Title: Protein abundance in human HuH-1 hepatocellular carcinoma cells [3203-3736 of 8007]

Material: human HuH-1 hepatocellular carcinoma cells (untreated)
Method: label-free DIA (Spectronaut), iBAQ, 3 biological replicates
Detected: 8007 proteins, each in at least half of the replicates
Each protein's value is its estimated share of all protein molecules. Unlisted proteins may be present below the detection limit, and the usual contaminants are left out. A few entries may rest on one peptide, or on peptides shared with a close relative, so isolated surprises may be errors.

CCNDBP1 [O95273]: 14 ppm; ALG2 [Q9H553]: 14 ppm; PAXBP1 [Q9Y5B6]: 14 ppm; TSEN34 [Q9BSV6]: 14 ppm; ACTA1 [P68133]: 14 ppm; PPIC [P45877]: 14 ppm; GMNN [O75496]: 14 ppm; RNF113A [O15541]: 14 ppm; PRKCI [P41743]: 14 ppm; USE1 [Q9NZ43]: 14 ppm; TOM1L1 [O75674]: 14 ppm; STRN [O43815]: 14 ppm; DNAAF5 [Q86Y56]: 14 ppm; DCTN6 [O00399]: 14 ppm; LAGE3 [Q14657]: 14 ppm; RAB3D [O95716]: 14 ppm; PRUNE1 [Q86TP1]: 14 ppm; PPP4R1 [Q8TF05]: 14 ppm.
RABEPK [Q7Z6M1]: 14 ppm; SKIC2 [Q15477]: 14 ppm; TBK1 [Q9UHD2]: 14 ppm; RFK [Q969G6]: 14 ppm; STX4 [Q12846]: 14 ppm; SPC24 [Q8NBT2]: 14 ppm; UBR4 [Q5T4S7]: 14 ppm; GLE1 [Q53GS7]: 14 ppm; DLGAP5 [Q15398]: 14 ppm; RNF2 [Q99496]: 14 ppm; STAM [Q92783]: 14 ppm; THOC7 [Q6I9Y2]: 14 ppm; ERGIC3 [Q9Y282]: 14 ppm; MAGEA3 [P43357]: 14 ppm; LRRFIP2 [Q9Y608]: 14 ppm; NOL11 [Q9H8H0]: 14 ppm; RAB11FIP1 [Q6WKZ4]: 14 ppm; MED20 [Q9H944]: 14 ppm.
H1-3 [P16402]: 14 ppm; GTPBP10 [A4D1E9]: 14 ppm; CROT [Q9UKG9]: 14 ppm; PSMB8 [P28062]: 14 ppm; POLR2I [P36954]: 14 ppm; OCLN [Q16625]: 14 ppm; CAVIN2 [O95810]: 14 ppm; RTN3 [O95197]: 14 ppm; TMUB1 [Q9BVT8]: 14 ppm; ICAM1 [P05362]: 14 ppm; OTULIN [Q96BN8]: 14 ppm; HNF1A [P20823]: 14 ppm; RUFY1 [Q96T51]: 14 ppm; PDS5B [Q9NTI5]: 14 ppm; NRBP1 [Q9UHY1]: 14 ppm; CLIP1 [P30622]: 14 ppm; SYAP1 [Q96A49]: 14 ppm; NPTN [Q9Y639]: 14 ppm.
TIMM17B [O60830]: 14 ppm; GNPAT [O15228]: 14 ppm; NOL12 [Q9UGY1]: 14 ppm; VPS52 [Q8N1B4]: 14 ppm; RPP40 [O75818]: 14 ppm; DHX8 [Q14562]: 14 ppm; PDIA5 [Q14554]: 14 ppm; ARFIP2 [P53365]: 14 ppm; NCSTN [Q92542]: 14 ppm; AURKA [O14965]: 14 ppm; SCO2 [O43819]: 14 ppm; ACTR10 [Q9NZ32]: 14 ppm; GNG5 [P63218]: 14 ppm; SKIC3 [Q6PGP7]: 14 ppm; GSDME [O60443]: 14 ppm; IWS1 [Q96ST2]: 14 ppm; THTPA [Q9BU02]: 14 ppm; SCARB2 [Q14108]: 14 ppm.
GBF1 [Q92538]: 14 ppm; GLDC [P23378]: 14 ppm; VPS28 [Q9UK41]: 13 ppm; TSEN15 [Q8WW01]: 13 ppm; HAAO [P46952]: 13 ppm; EXOC4 [Q96A65]: 13 ppm; ZFAND6 [Q6FIF0]: 13 ppm; INO80C [Q6PI98]: 13 ppm; UBASH3B [Q8TF42]: 13 ppm; MMS19 [Q96T76]: 13 ppm; PKP2 [Q99959]: 13 ppm; ITCH [Q96J02]: 13 ppm; YY1 [P25490]: 13 ppm; PDLIM7 [Q9NR12]: 13 ppm; PRP4K [Q13523]: 13 ppm; UBXN6 [Q9BZV1]: 13 ppm; ASGR2 [P07307]: 13 ppm; ATAD3B [Q5T9A4]: 13 ppm.
LANCL2 [Q9NS86]: 13 ppm; PPOX [P50336]: 13 ppm; WDHD1 [O75717]: 13 ppm; STRN3 [Q13033]: 13 ppm; C2orf49 [Q9BVC5]: 13 ppm; NCAPG [Q9BPX3]: 13 ppm; GLG1 [Q92896]: 13 ppm; NPEPL1 [Q8NDH3]: 13 ppm; ANXA6 [P08133]: 13 ppm; TOM1 [O60784]: 13 ppm; ATG7 [O95352]: 13 ppm; C1orf52 [Q8N6N3]: 13 ppm; MEAK7 [Q6P9B6]: 13 ppm; LGALS3BP [Q08380]: 13 ppm; CPSF4 [O95639]: 13 ppm; NMNAT1 [Q9HAN9]: 13 ppm; GOLGB1 [Q14789]: 13 ppm; LEMD3 [Q9Y2U8]: 13 ppm.
COMMD2 [Q86X83]: 13 ppm; ABHD3 [Q8WU67]: 13 ppm; DOHH [Q9BU89]: 13 ppm; STK4 [Q13043]: 13 ppm; DNAJC1 [Q96KC8]: 13 ppm; STAU2 [Q9NUL3]: 13 ppm; MRPL42 [Q9Y6G3]: 13 ppm; FAM83H [Q6ZRV2]: 13 ppm; CPSF2 [Q9P2I0]: 13 ppm; ATXN7L3B [Q96GX2]: 13 ppm; BUB1B [O60566]: 13 ppm; CUL5 [Q93034]: 13 ppm; DHX38 [Q92620]: 13 ppm; UBE2E1 [P51965]: 13 ppm; YIF1A [O95070]: 13 ppm; AJUBA [Q96IF1]: 13 ppm; NAA35 [Q5VZE5]: 13 ppm; SMIM12 [Q96EX1]: 13 ppm.
STBD1 [O95210]: 13 ppm; RETREG3 [Q86VR2]: 13 ppm; C1orf122 [Q6ZSJ8]: 13 ppm; IKBIP [Q70UQ0]: 13 ppm; SOX13 [Q9UN79]: 13 ppm; BMS1 [Q14692]: 13 ppm; GPD1L [Q8N335]: 13 ppm; PSMG4 [Q5JS54]: 13 ppm; UQCC1 [Q9NVA1]: 13 ppm; NUCKS1 [Q9H1E3]: 13 ppm; MAP4K4 [O95819]: 13 ppm; PTPN23 [Q9H3S7]: 13 ppm; AKAP8 [O43823]: 13 ppm; TRIM56 [Q9BRZ2]: 13 ppm; YIF1B [Q5BJH7]: 13 ppm; UBE2Q1 [Q7Z7E8]: 13 ppm; SCYL1 [Q96KG9]: 13 ppm; KRI1 [Q8N9T8]: 13 ppm.
ACYP1 [P07311]: 13 ppm; OXSM [Q9NWU1]: 13 ppm; LACTB [P83111]: 13 ppm; SIN3A [Q96ST3]: 13 ppm; ERI1 [Q8IV48]: 13 ppm; HPGD [P15428]: 13 ppm; OSBPL8 [Q9BZF1]: 13 ppm; GEMIN6 [Q8WXD5]: 13 ppm; FMO3 [P31513]: 13 ppm; TOMM6 [Q96B49]: 13 ppm; TOE1 [Q96GM8]: 13 ppm; BCAR1 [P56945]: 13 ppm; MARK2 [Q7KZI7]: 13 ppm; CTR9 [Q6PD62]: 13 ppm; SRPK2 [P78362]: 13 ppm; TERF2IP [Q9NYB0]: 13 ppm; TP53BP1 [Q12888]: 13 ppm; ACSL5 [Q9ULC5]: 13 ppm.
DCP1A [Q9NPI6]: 13 ppm; RDH10 [Q8IZV5]: 13 ppm; ELMOD2 [Q8IZ81]: 13 ppm; ZGPAT [Q8N5A5]: 13 ppm; CD9 [P21926]: 13 ppm; DHX29 [Q7Z478]: 13 ppm; TBC1D9B [Q66K14]: 13 ppm; CTH [P32929]: 13 ppm; PRKCD [Q05655]: 13 ppm; POLR1A [O95602]: 13 ppm; GSPT2 [Q8IYD1]: 13 ppm; LGALSL [Q3ZCW2]: 13 ppm; ENOSF1 [Q7L5Y1]: 13 ppm; SPAG9 [O60271]: 13 ppm; PNKP [Q96T60]: 13 ppm; LSM5 [Q9Y4Y9]: 13 ppm; TMEM30A [Q9NV96]: 12 ppm; ARFGAP3 [Q9NP61]: 12 ppm.
VPS53 [Q5VIR6]: 12 ppm; PM20D2 [Q8IYS1]: 12 ppm; CDCA8 [Q53HL2]: 12 ppm; CDC42SE2 [Q9NRR3]: 12 ppm; SEC62 [Q99442]: 12 ppm; PIGT [Q969N2]: 12 ppm; AGT [P01019]: 12 ppm; EXOC2 [Q96KP1]: 12 ppm; KCTD15 [Q96SI1]: 12 ppm; NUB1 [Q9Y5A7]: 12 ppm; ADA [P00813]: 12 ppm; TNKS1BP1 [Q9C0C2]: 12 ppm; TMEM106B [Q9NUM4]: 12 ppm; WDR33 [Q9C0J8]: 12 ppm; DHPS [P49366]: 12 ppm; SMARCA4 [P51532]: 12 ppm; ARL6IP1 [Q15041]: 12 ppm; ETFDH [Q16134]: 12 ppm.
MMTAG2 [Q9BU76]: 12 ppm; COQ9 [O75208]: 12 ppm; CLIP2 [Q9UDT6]: 12 ppm; ARIH2 [O95376]: 12 ppm; UBE2L6 [O14933]: 12 ppm; AAK1 [Q2M2I8]: 12 ppm; WDR75 [Q8IWA0]: 12 ppm; BABAM2 [Q9NXR7]: 12 ppm; ZHX2 [Q9Y6X8]: 12 ppm; LPGAT1 [Q92604]: 12 ppm; TTC38 [Q5R3I4]: 12 ppm; MAGOH [P61326]: 12 ppm; CCNB1 [P14635]: 12 ppm; CTBP2 [P56545]: 12 ppm; QTRT2 [Q9H974]: 12 ppm; TOP2B [Q02880]: 12 ppm; GNL3L [Q9NVN8]: 12 ppm; NUP58 [Q9BVL2]: 12 ppm.
RAP2B [P61225]: 12 ppm; CWC27 [Q6UX04]: 12 ppm; TRIP12 [Q14669]: 12 ppm; CYRIA [Q9H0Q0]: 12 ppm; STXBP2 [Q15833]: 12 ppm; AIRIM [Q9NX04]: 12 ppm; RAI14 [Q9P0K7]: 12 ppm; GOLGA2 [Q08379]: 12 ppm; PI4K2A [Q9BTU6]: 12 ppm; MOB2 [Q70IA6]: 12 ppm; PDRG1 [Q9NUG6]: 12 ppm; GTF3C3 [Q9Y5Q9]: 12 ppm; KANSL3 [Q9P2N6]: 12 ppm; LRWD1 [Q9UFC0]: 12 ppm; CBX8 [Q9HC52]: 12 ppm; HYI [Q5T013]: 12 ppm; MCAT [Q8IVS2]: 12 ppm; ARHGAP17 [Q68EM7]: 12 ppm.
GINS4 [Q9BRT9]: 12 ppm; KIF21A [Q7Z4S6]: 12 ppm; EED [O75530]: 12 ppm; NUP160 [Q12769]: 12 ppm; PPP3CA [Q08209]: 12 ppm; NDUFAF1 [Q9Y375]: 12 ppm; BLOC1S3 [Q6QNY0]: 12 ppm; SLX4IP [Q5VYV7]: 12 ppm; CCDC166 [P0CW27]: 12 ppm; RBM15 [Q96T37]: 12 ppm; TBL1XR1 [Q9BZK7]: 12 ppm; MGLL [Q99685]: 12 ppm; RAB29 [O14966]: 12 ppm; DPF2 [Q92785]: 12 ppm; PBK [Q96KB5]: 12 ppm; STAG2 [Q8N3U4]: 12 ppm; AP1S3 [Q96PC3]: 12 ppm; CMC2 [Q9NRP2]: 12 ppm.
TRUB1 [Q8WWH5]: 12 ppm; SNX15 [Q9NRS6]: 12 ppm; THAP11 [Q96EK4]: 12 ppm; SYMPK [Q92797]: 12 ppm; PROCR [Q9UNN8]: 12 ppm; BPGM [P07738]: 12 ppm; EXOC5 [O00471]: 12 ppm; MRM1 [Q6IN84]: 12 ppm; DNAJB6 [O75190]: 12 ppm; RCL1 [Q9Y2P8]: 12 ppm; CHMP6 [Q96FZ7]: 12 ppm; GGPS1 [O95749]: 12 ppm; SCYL2 [Q6P3W7]: 12 ppm; MOB1A [Q9H8S9]: 12 ppm; JAGN1 [Q8N5M9]: 12 ppm; ABCB10 [Q9NRK6]: 12 ppm; AARS2 [Q5JTZ9]: 12 ppm; BCL2L13 [Q9BXK5]: 12 ppm.
LRP1 [Q07954]: 12 ppm; PLAA [Q9Y263]: 12 ppm; ISCA1 [Q9BUE6]: 12 ppm; WDR70 [Q9NW82]: 12 ppm; MIA2 [Q96PC5]: 12 ppm; RAB12 [Q6IQ22]: 12 ppm; RNGTT [O60942]: 12 ppm; SOWAHC [Q53LP3]: 12 ppm; ZC3HC1 [Q86WB0]: 12 ppm; TBCD [Q9BTW9]: 12 ppm; NLRP2 [Q9NX02]: 12 ppm; AKAP10 [O43572]: 12 ppm; KCTD14 [Q9BQ13]: 12 ppm; AKT2 [P31751]: 12 ppm; TYMP [P19971]: 12 ppm; LYN [P07948]: 12 ppm; HMG20A [Q9NP66]: 12 ppm; DIDO1 [Q9BTC0]: 12 ppm.
YTHDC2 [Q9H6S0]: 12 ppm; TIMM29 [Q9BSF4]: 12 ppm; FNTA [P49354]: 12 ppm; ITGA6 [P23229]: 12 ppm; RBBP5 [Q15291]: 12 ppm; LMAN2L [Q9H0V9]: 12 ppm; DPH5 [Q9H2P9]: 12 ppm; EIF4G3 [O43432]: 12 ppm; CCDC134 [Q9H6E4]: 12 ppm; TRIM26 [Q12899]: 12 ppm; TACC3 [Q9Y6A5]: 12 ppm; MRPS12 [O15235]: 12 ppm; ASCC2 [Q9H1I8]: 11 ppm; MTA3 [Q9BTC8]: 11 ppm; CEBPB [P17676]: 11 ppm; ZFYVE16 [Q7Z3T8]: 11 ppm; RMDN1 [Q96DB5]: 11 ppm; PBLD [P30039]: 11 ppm.
GFM2 [Q969S9]: 11 ppm; FBXL18 [Q96ME1]: 11 ppm; PSME3IP1 [Q9GZU8]: 11 ppm; POTEF [A5A3E0]: 11 ppm; PPP2R1B [P30154]: 11 ppm; EPPK1 [P58107]: 11 ppm; RAB3GAP1 [Q15042]: 11 ppm; SMG9 [Q9H0W8]: 11 ppm; GPT2 [Q8TD30]: 11 ppm; DDX49 [Q9Y6V7]: 11 ppm; CDH2 [P19022]: 11 ppm; GBP2 [P32456]: 11 ppm; RLIG1 [Q8N999]: 11 ppm; RTKN [Q9BST9]: 11 ppm; TRIP10 [Q15642]: 11 ppm; HMGN1 [P05114]: 11 ppm; BPNT2 [Q9NX62]: 11 ppm; LSM14B [Q9BX40]: 11 ppm.
UPF2 [Q9HAU5]: 11 ppm; UBAC2 [Q8NBM4]: 11 ppm; PRTFDC1 [Q9NRG1]: 11 ppm; ARHGEF2 [Q92974]: 11 ppm; ZNF598 [Q86UK7]: 11 ppm; DNAJC13 [O75165]: 11 ppm; ERMP1 [Q7Z2K6]: 11 ppm; TXN2 [Q99757]: 11 ppm; YIPF4 [Q9BSR8]: 11 ppm; UBE4B [O95155]: 11 ppm; USP47 [Q96K76]: 11 ppm; LCLAT1 [Q6UWP7]: 11 ppm; PRIM1 [P49642]: 11 ppm; PSIP1 [O75475]: 11 ppm; SCAMP1 [O15126]: 11 ppm; ARHGAP35 [Q9NRY4]: 11 ppm; PON3 [Q15166]: 11 ppm; CDC40 [O60508]: 11 ppm.
SNX9 [Q9Y5X1]: 11 ppm; CSRP1 [P21291]: 11 ppm; HSPB8 [Q9UJY1]: 11 ppm; NCKIPSD [Q9NZQ3]: 11 ppm; MT-ND4 [P03905]: 11 ppm; PATL1 [Q86TB9]: 11 ppm; CDC20 [Q12834]: 11 ppm; SEPTIN8 [Q92599]: 11 ppm; AMFR [Q9UKV5]: 11 ppm; TIMM22 [Q9Y584]: 11 ppm; ENDOG [Q14249]: 11 ppm; CEMIP2 [Q9UHN6]: 11 ppm; TDRKH [Q9Y2W6]: 11 ppm; UNC119B [A6NIH7]: 11 ppm; DHX36 [Q9H2U1]: 11 ppm; SMIM28 [A0A1B0GU29]: 11 ppm; CBR4 [Q8N4T8]: 11 ppm; UTP6 [Q9NYH9]: 11 ppm.
SCARB1 [Q8WTV0]: 11 ppm; BLOC1S1 [P78537]: 11 ppm; NFIC [P08651]: 11 ppm; TMEM41A [Q96HV5]: 11 ppm; DNAJC10 [Q8IXB1]: 11 ppm; PPIP5K2 [O43314]: 11 ppm; MBD2 [Q9UBB5]: 11 ppm; TPD52L1 [Q16890]: 11 ppm; ESPN [B1AK53]: 11 ppm; COPS7B [Q9H9Q2]: 11 ppm; C11orf68 [Q9H3H3]: 11 ppm; BRCC3 [P46736]: 11 ppm; ARK2N [Q96B23]: 11 ppm; CRLF3 [Q8IUI8]: 11 ppm; DNAAF10 [Q96MX6]: 11 ppm; MSMO1 [Q15800]: 11 ppm; C19orf53 [Q9UNZ5]: 11 ppm; ATP6V1B1 [P15313]: 11 ppm.
KIF11 [P52732]: 11 ppm; TRMT11 [Q7Z4G4]: 11 ppm; MOCS3 [O95396]: 11 ppm; DDB2 [Q92466]: 11 ppm; REEP6 [Q96HR9]: 11 ppm; NHSL3 [Q9P206]: 11 ppm; TCEA3 [O75764]: 11 ppm; POM121C [A8CG34]: 11 ppm; AGTRAP [Q6RW13]: 11 ppm; NDUFB2 [O95178]: 11 ppm; METTL16 [Q86W50]: 11 ppm; RPS4Y1 [P22090]: 11 ppm; TMEM41B [Q5BJD5]: 11 ppm; GOLGA5 [Q8TBA6]: 11 ppm; PRKAB1 [Q9Y478]: 11 ppm; B4GAT1 [O43505]: 11 ppm; HMCES [Q96FZ2]: 11 ppm; SURF6 [O75683]: 11 ppm.
KCTD5 [Q9NXV2]: 11 ppm; SMARCD1 [Q96GM5]: 11 ppm; CTDSPL2 [Q05D32]: 11 ppm; SLC30A1 [Q9Y6M5]: 11 ppm; ARIH1 [Q9Y4X5]: 11 ppm; PDCL [Q13371]: 11 ppm; ASRGL1 [Q7L266]: 11 ppm; PWP2 [Q15269]: 11 ppm; CAMSAP3 [Q9P1Y5]: 11 ppm; CDK5RAP1 [Q96SZ6]: 11 ppm; PAK4 [O96013]: 11 ppm; HIF1AN [Q9NWT6]: 11 ppm; WRNIP1 [Q96S55]: 11 ppm; CRELD1 [Q96HD1]: 11 ppm; RHOT2 [Q8IXI1]: 11 ppm; MIA3 [Q5JRA6]: 11 ppm; SLC25A15 [Q9Y619]: 11 ppm; PTGIS [Q16647]: 11 ppm.
ATXN2 [Q99700]: 11 ppm; CTU2 [Q2VPK5]: 11 ppm; RAB24 [Q969Q5]: 11 ppm; RBM19 [Q9Y4C8]: 11 ppm; ROCK1 [Q13464]: 11 ppm; UTP20 [O75691]: 11 ppm; LNPK [Q9C0E8]: 11 ppm; NACC1 [Q96RE7]: 11 ppm; RAB31 [Q13636]: 11 ppm; SPIN1 [Q9Y657]: 11 ppm; CHDH [Q8NE62]: 11 ppm; NFYC [Q13952]: 11 ppm; RFC1 [P35251]: 11 ppm; PML [P29590]: 11 ppm; ALG1 [Q9BT22]: 11 ppm; MAD1L1 [Q9Y6D9]: 11 ppm; CCDC93 [Q567U6]: 11 ppm; POU2F1 [P14859]: 10 ppm.
PARN [O95453]: 10 ppm; PSMD10 [O75832]: 10 ppm; POLE4 [Q9NR33]: 10 ppm; MON2 [Q7Z3U7]: 10 ppm; ITPKA [P23677]: 10 ppm; ATP6V1D [Q9Y5K8]: 10 ppm; DPH6 [Q7L8W6]: 10 ppm; PARP2 [Q9UGN5]: 10 ppm; LRSAM1 [Q6UWE0]: 10 ppm; FDFT1 [P37268]: 10 ppm; POLA2 [Q14181]: 10 ppm; SFSWAP [Q12872]: 10 ppm; PGPEP1 [Q9NXJ5]: 10 ppm; TRMT5 [Q32P41]: 10 ppm; STX8 [Q9UNK0]: 10 ppm; PLCG1 [P19174]: 10 ppm; COG7 [P83436]: 10 ppm; ZC3H18 [Q86VM9]: 10 ppm.
UBE3C [Q15386]: 10 ppm; DCAF7 [P61962]: 10 ppm; DBR1 [Q9UK59]: 10 ppm; RPRD2 [Q5VT52]: 10 ppm; GLA [P06280]: 10 ppm; ABCB7 [O75027]: 10 ppm; HECTD3 [Q5T447]: 10 ppm; ATP13A1 [Q9HD20]: 10 ppm; HEMK2 [Q9Y5N5]: 10 ppm; GHDC [Q8N2G8]: 10 ppm; TPRG1L [Q5T0D9]: 10 ppm; CARS2 [Q9HA77]: 10 ppm; KNSTRN [Q9Y448]: 10 ppm; NAT14 [Q8WUY8]: 10 ppm; WDR48 [Q8TAF3]: 10 ppm; FMO5 [P49326]: 10 ppm; NOL3 [O60936]: 10 ppm; PIGBOS1 [A0A0B4J2F0]: 10 ppm.
CYP20A1 [Q6UW02]: 10 ppm; HMGA2 [P52926]: 10 ppm; PRIM2 [P49643]: 10 ppm; KIF1C [O43896]: 10 ppm; DSN1 [Q9H410]: 10 ppm; INTS3 [Q68E01]: 10 ppm; YLPM1 [P49750]: 10 ppm; VMP1 [Q96GC9]: 10 ppm; NECTIN2 [Q92692]: 10 ppm; MTOR [P42345]: 10 ppm; GLYCTK [Q8IVS8]: 10 ppm; WDFY1 [Q8IWB7]: 10 ppm; KIF22 [Q14807]: 10 ppm; NDUFAF7 [Q7L592]: 10 ppm; DMAC2L [Q99766]: 10 ppm; CERT1 [Q9Y5P4]: 10 ppm; TMEM223 [A0PJW6]: 10 ppm; ANO6 [Q4KMQ2]: 10 ppm.
GTF3C2 [Q8WUA4]: 10 ppm; CUL4A [Q13619]: 10 ppm; JAK1 [P23458]: 10 ppm; MAPK3 [P27361]: 10 ppm; SCAF8 [Q9UPN6]: 10 ppm; OTUD7B [Q6GQQ9]: 10 ppm; APLP2 [Q06481]: 10 ppm; PVR [P15151]: 10 ppm; HSP90AA4P [Q58FG1]: 10 ppm; TRAPPC6B [Q86SZ2]: 10 ppm; GEMIN4 [P57678]: 10 ppm; FYTTD1 [Q96QD9]: 10 ppm; GLRX5 [Q86SX6]: 10 ppm; AHR [P35869]: 10 ppm; RNF181 [Q9P0P0]: 10 ppm; WDR3 [Q9UNX4]: 10 ppm; OCRL [Q01968]: 10 ppm; WTAP [Q15007]: 10 ppm.
BRD4 [O60885]: 10 ppm; RAB27B [O00194]: 10 ppm; VCPIP1 [Q96JH7]: 10 ppm; TEX36 [Q5VZQ5]: 9.9 ppm; NUDT15 [Q9NV35]: 9.9 ppm; ITPK1 [Q13572]: 9.9 ppm; CDC26 [Q8NHZ8]: 9.9 ppm; ASAH1 [Q13510]: 9.9 ppm; MAPRE3 [Q9UPY8]: 9.9 ppm; YIPF6 [Q96EC8]: 9.9 ppm; SERPINE1 [P05121]: 9.9 ppm; FMR1 [Q06787]: 9.8 ppm; SUGP1 [Q8IWZ8]: 9.8 ppm; MTRR [Q9UBK8]: 9.8 ppm; PAXX [Q9BUH6]: 9.8 ppm; MPRIP [Q6WCQ1]: 9.8 ppm; MRPL51 [Q4U2R6]: 9.8 ppm; DYNLT3 [P51808]: 9.8 ppm.
MCRIP2 [Q9BUT9]: 9.8 ppm; YIPF5 [Q969M3]: 9.8 ppm; ESRP2 [Q9H6T0]: 9.8 ppm; CDCA5 [Q96FF9]: 9.8 ppm; ATP6V1F [Q16864]: 9.8 ppm; SYS1 [Q8N2H4]: 9.8 ppm; PIGS [Q96S52]: 9.8 ppm; GRK2 [P25098]: 9.8 ppm; MRPL32 [Q9BYC8]: 9.8 ppm; GGT1 [P19440]: 9.8 ppm; TMEM123 [Q8N131]: 9.7 ppm; LUZP1 [Q86V48]: 9.7 ppm.